Homo sapiens TRMT13 – tRNA:m(4)X modification enzyme TRM13 homolog

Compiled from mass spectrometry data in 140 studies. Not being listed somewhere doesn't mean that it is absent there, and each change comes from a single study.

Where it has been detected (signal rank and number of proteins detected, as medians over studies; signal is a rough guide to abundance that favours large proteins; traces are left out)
urothelial cells; no. 1800 of 7500 (1 study)
urothelial cells (Homo sapiens with BK polyomavirus); no. 2100 of 7500 (1 study)
cancer cell lines; no. 2200 of 7300 (1 study)
mesenchymal stem cells; no. 2200 of 6300 (1 study)
K029A cells; no. 2400 of 6300 (1 study)
1321N1 cells; no. 3400 of 11000 (1 study)
NLF cells; no. 2000 of 3600 (1 study)
A375 cells; no. 3200 of 8500 (2 studies, 2800 to 3600)
AML cells; no. 2800 of 5700 (1 study)
blastocyst; no. 2900 of 5800 (1 study)
SaOS-2 cells; no. 2900 of 5400 (2 studies, 2600 to 3100)
OCI-Ly1 cells; no. 3500 of 7900 (1 study)
HFFF-TERT fibroblasts (Homo sapiens with human cytomegalovirus); no. 3400 of 7300 (1 study)
HT-1080 cells; no. 3700 of 8900 (1 study)
OVCAR-8 cells; no. 3400 of 6600 (1 study)
umbilical vein endothelial cells; no. 3400 of 6500 (1 study)
MDA-MB-231-LM2 cells; no. 3200 of 5600 (1 study)
renal proximal tubular epithelial cells; no. 3700 of 7500 (1 study)
renal proximal tubular epithelial cells (Homo sapiens with BK polyomavirus); no. 3700 of 7500 (1 study)
A431 cells; no. 3800 of 7900 (1 study)
NCI-H1568 cells; no. 3700 of 7200 (1 study)
RS4;11 cells; no. 3300 of 5800 (1 study)
HAP1 cells; no. 3800 of 7200 (4 studies, 3400 to 4100)
embryoid bodies; no. 4300 of 9500 (1 study)
HEK293T cells (Homo sapiens with Severe acute respiratory syndrome coronavirus 2); no. 3300 of 5200 (1 study)
HL-60 cells; no. 3100 of 4500 (2 studies, 2500 to 3600)
Jurkat cells; no. 3900 of 7200 (4 studies, 2600 to 4700)
T-ALL cells; no. 3900 of 7500 (1 study)
LM2 cells; no. 3900 of 7100 (1 study)
foreskin fibroblasts; no. 4500 of 9000 (1 study)
A2780 cells; no. 4200 of 7300 (1 study)
HCT116 cells; no. 4500 of 8700 (5 studies, 3900 to 5200)
embryonic stem cells; no. 4600 of 9000 (3 studies, 3900 to 5400)
HaCaT cells (Homo sapiens with Human alphaherpesvirus 1); no. 3700 of 5800 (1 study)
A549 cells (Homo sapiens with Influenza A virus); no. 4600 of 8800 (2 studies, 4100 to 5200)
fibroblasts; no. 4200 of 7300 (1 study)
GP2d cells; no. 4100 of 6700 (1 study)
fibroblasts (Homo sapiens with Murine respirovirus); no. 4300 of 7300 (1 study)
HaCaT cells; no. 3800 of 5800 (1 study)
A549 cells; no. 4500 of 8000 (3 studies, 2700 to 5300)
HFFF-TERT fibroblasts (Homo sapiens with Vaccinia virus); no. 4200 of 7200 (1 study)
HFFF-TERT fibroblasts; no. 4200 of 7000 (1 study)
lymphoma cell lines; no. 4900 of 9100 (1 study)
TEX cells; no. 4200 of 6800 (1 study)
SD-1 cells; no. 3900 of 5700 (1 study)
SUM159PT cells; no. 3900 of 5600 (1 study)
LPS141 cells; no. 4700 of 8200 (1 study)
D283 Med cells; no. 5100 of 9600 (1 study)
HEK293T cells; no. 4400 of 7300 (11 studies, middle half 3300 to 5000)
OECM-1 cells; no. 4300 of 6700 (1 study)
HEK293 cells; no. 4600 of 7700 (13 studies, middle half 4100 to 4800)
TIG-3 cells; no. 4300 of 6700 (1 study)
MDA-MB-231 cells; no. 4600 of 7600 (2 studies, 3500 to 5700)
KBM-7 cells; no. 4600 of 7500 (1 study)
K562 cells; no. 4500 of 7200 (4 studies, 4000 to 5600)
JJN-3 cells; no. 5000 of 8400 (1 study)
RKO cells; no. 4300 of 6300 (2 studies, 3600 to 5000)
SW620 cells; no. 4800 of 7900 (1 study)
OCI-AML3 cells; no. 4200 of 6000 (1 study)
HFFF-TERT fibroblasts (Homo sapiens with Human betaherpesvirus 5); no. 4300 of 6200 (1 study)
induced pluripotent stem cells; no. 4900 of 8000 (4 studies, 4300 to 5200)
SK-MEL-2 cells; no. 4500 of 6600 (1 study)
SW1463 cells; no. 5100 of 8600 (1 study)
U937 cells; no. 4700 of 7300 (1 study)
MEL202 R625G-DEG cells; no. 5000 of 7900 (1 study)
KYSE-270 cells; no. 5100 of 8300 (1 study)
BLM cells; no. 4900 of 7700 (1 study)
kidney tubular epithelial cells; no. 5400 of 9200 (1 study)
Ramos cells; no. 4600 of 6700 (2 studies, 4500 to 4700)
cultured breast cell line; no. 4800 of 6900 (1 study)
SK-MEL-147 cells; no. 5200 of 8000 (1 study)
VCaP cells; no. 4900 of 7100 (1 study)
SK-N-BE(2) cells; no. 5100 of 7600 (1 study)
HepG2 cells; no. 5400 of 8500 (3 studies, 3500 to 6000)
22Rv1 cells; no. 5000 of 7300 (1 study)
LP-1 cells; no. 5300 of 8100 (1 study)
PSN1 cells; no. 5600 of 8900 (1 study)
Huh7 cells; no. 6200 of 11000 (1 study)
RC-K8 cells; no. 5300 of 7800 (1 study)
SW480 cells; no. 5500 of 8200 (4 studies, 4500 to 6100)
U2OS cells; no. 5300 of 7700 (2 studies, 5100 to 5500)
prostate cancer cells; no. 6000 of 9600 (1 study)
MDA-MB-468 cells; no. 6300 of 11000 (1 study)
SNU-C5 cells; no. 5500 of 8000 (1 study)
T-REx-293 cells; no. 5800 of 8900 (1 study)
SNU-C5 cells (Homo sapiens with Escherichia coli); no. 5900 of 9100 (1 study)
DLD-1 cells; no. 6000 of 9300 (2 studies, 5900 to 6100)
IMR-90 cells; no. 6000 of 8800 (1 study)
HEK293 Flp-In cells; no. 5900 of 8400 (1 study)
NCI-H929 cells; no. 5900 of 8500 (1 study)
LS180 cells; no. 6700 of 11000 (1 study)
LNCaP cells; no. 6100 of 8800 (1 study)
SK-MEL-28 cells; no. 6900 of 11000 (1 study)
Merkel cell carcinoma xenograft tumor (Homo sapiens with Mus musculus); no. 7200 of 11000 (1 study)

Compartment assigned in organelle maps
nucleus; NCI-H1568 cells, NCI-H1975 cells, NCI-H2009 cells
cytosol; Flp-In 293 cells, HEK293 cells
cytosol, including cytoskeleton; HCC827 cells

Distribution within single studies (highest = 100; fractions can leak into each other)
SK-BR-3 cells 100, HCC1954 cells 81, HCC1937 cells 78, HCC70 cells 77, down to HCC1187 cells 44
HCC38 cells 100, CAL-51 cells 89, SUM149PT cells 78, HCC1143 cells 56, down to MDA-MB-157 cells 40
A431 cells 100, LPS141 cells 61, BLM cells 47, SK-MEL-147 cells 41, down to NCI-H2030 cells 32

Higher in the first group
auxin-induced UPF1 depletion (24 h) vs DMSO, in human HCT116 cells with auxin-inducible degron-tagged UPF1: 2x (n=4)
iPSC 201B7 vs parental dermal fibroblasts, in human induced pluripotent stem cells 201B7 vs human dermal fibroblasts HDF1388 in culture: 2.4x (n=3)
chronic BRAF-inhibitor resistant vs parental, both DMSO-treated, in human K029A melanoma cells: 2.9x (n=3)
5 uM brequinar (7 days) vs DMSO, in human PaTu-8902 pancreatic cancer cells: 1.5x (n=3)
VZV infection (48 h) vs uninfected, in human SK-N-BE2 neuroblastoma cells: 1.6x (n=12)
SW620 vs SW480 cells, in human SW620 colorectal adenocarcinoma cells vs human SW480 colorectal adenocarcinoma cells: 1.4x (n=3)

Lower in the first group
6 Gy irradiation (48 h) vs untreated, in PBRM1 knockout cells, in human 1BR3-hTERT immortalized fibroblasts: 1.7x (n=2)
22Rv1 prostate cancer cells vs benign RWPE-1 cells, both in MEM, in human 22Rv1 prostate cancer cells vs human RWPE-1 benign prostate epithelial cells: 1.5x (n=3)
EBV infection (14 days) vs uninfected, in primary B cells isolated from human peripheral blood and cultured: 1.3x (n=3)
EBV infection (28 days) vs uninfected, in primary B cells isolated from human peripheral blood and cultured: 1.4x (n=3)
YRDC knockdown vs control knockdown, both in high threonine medium, in human GSC456 glioblastoma stem cells: 1.6x (n=4)
gefitinib-resistant HCC827/GR vs parental HCC827, in human HCC827 lung adenocarcinoma cells: 1.5x (n=3)
TGFB1 (10 ng/mL, 48 h) vs untreated, in human HCCLM3 hepatocellular carcinoma cells: quantified only in untreated (n=3)
replicative senescent vs proliferative, both ATP-supplemented, in NP-40-insoluble fraction of human IMR90 lung fibroblasts: 1.6x (n=4)
Inflachromene (5 days) vs untreated, in proliferative early-passage human IMR90 lung fibroblasts: 1.5x (n=3)
Ngn2-induced neurons (18 days) vs hiPSCs, in human hiPSC-derived Ngn2-induced neurons vs human hiPSCs: 4.5x (n=2)
day 8 vs day 0 of neuronal differentiation, in H9 human embryonic stem cells differentiating into induced neurons by NGN2 induction: 1.3x (n=2)
day 10 vs day 0 of neuronal differentiation, in H9 human embryonic stem cells differentiating into induced neurons by NGN2 induction: 1.7x (n=2)
day 12 vs day 0 of neuronal differentiation, in H9 human embryonic stem cells differentiating into induced neurons by NGN2 induction: 1.8x (n=2)
day 14 of neuronal induction vs undifferentiated iPSCs, in human iPSC-derived cells carrying doxycycline-inducible NGN2, cultured feeder-free: 2.1x (n=3)
day 3 of neuronal differentiation vs undifferentiated iPSCs, in human KOLF2.1J iPSCs differentiated into neurons in culture: 1.5x (n=5)
day 7 of neuronal differentiation vs undifferentiated iPSCs, in human KOLF2.1J iPSCs differentiated into neurons in culture: 2.9x (n=5)
day 10 of neuronal differentiation vs undifferentiated iPSCs, in human KOLF2.1J iPSCs differentiated into neurons in culture: 5.2x (n=5)
day 14 of neuronal differentiation vs undifferentiated iPSCs, in human KOLF2.1J iPSCs differentiated into neurons in culture: 12x (n=5)
day 21 of neuronal differentiation vs undifferentiated iPSCs, in human KOLF2.1J iPSCs differentiated into neurons in culture: 7.7x (n=5)
pitavastatin (24 h) vs DMSO, in BRAF-inhibitor resistant cells, in human K029A melanoma cells: 1.3x (n=3)
differentiation day 3 (72 h) vs proliferating myoblasts (day -1), in immortalized human KM155C25 skeletal muscle satellite cells: 1.4x (n=3)
differentiation day 4 (96 h) vs proliferating myoblasts (day -1), in immortalized human KM155C25 skeletal muscle satellite cells: 1.6x (n=3)
long-term estrogen-deprived (LTED) cells in their own estrogen-free medium vs parental cells in normal medium, in human MCF7 breast cancer cells: 1.8x (n=3)
palbociclib (7 days) vs DMSO, in serum-containing medium, in human MDA-MB-231 breast cancer cells: 1.7x (n=2)
palbociclib (7 days) vs DMSO, serum-free medium for the last 24 h, in human MDA-MB-231 breast cancer cells: 1.5x (n=3)
RMC-7977 (168 h) vs DMSO, in human PANC-1 pancreatic cancer cells: 1.8x (n=3)
5 uM brequinar (24 h) vs DMSO, in human PaTu-8988T pancreatic cancer cells: 1.4x (n=3)
PC3 prostate cancer cells vs benign RWPE-1 cells, both in MEM, in human PC3 prostate cancer cells vs human RWPE-1 benign prostate epithelial cells: 2.2x (n=3)
compound T (48 h) vs DMSO, in human PC3 cells: 1.9x (n=3)
MPP8 knockout vs non-targeting control, in human SK-N-BE2 neuroblastoma cells expressing Cas9: quantified only in NTC control (n=3)

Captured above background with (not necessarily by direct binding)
IL-23alpha co-IP vs empty vector, both UV-irradiated, in co-immunoprecipitates from transfected human cells: 2.2x (n=3)

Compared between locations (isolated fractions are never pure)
nucleus vs cytosol, resting cells, in Homo sapiens CD4+ T cells: 2.5x lower (n=3)
membrane/organelle fraction vs cytosol, resting cells, in Homo sapiens CD4+ T cells: 1.7x lower (n=3)
foreskin fibroblasts vs HS980 embryonic stem cells, in Homo sapiens: 1.3x lower (n=3)
microsomes vs cell lysate, in human HEK293T cells expressing cleavable epitope-tagged SEC61b: 1.3x lower (n=3)

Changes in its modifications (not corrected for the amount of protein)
S397 phosphorylation (Q9NUP7): DYRK1B-SFB overexpression (doxycycline, 36 h) vs DYRK1B control line, in human RPE1 epithelial cells: 1.4x lower (n=2)